# At4g05540, P-loop containing nucleoside triphosphate hydrolases superfamily protein, Arabidopsis thaliana

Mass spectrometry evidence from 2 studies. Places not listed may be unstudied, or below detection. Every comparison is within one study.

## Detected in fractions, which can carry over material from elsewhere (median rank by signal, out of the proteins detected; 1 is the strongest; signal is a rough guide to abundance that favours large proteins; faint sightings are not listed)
• leaf, thylakoid BN-PAGE band 1: #19 of 460 (1 study)
• leaf, thylakoid BN-PAGE band 2: #43 of 440 (1 study)
• chloroplasts: #1000 of 3700 (1 study)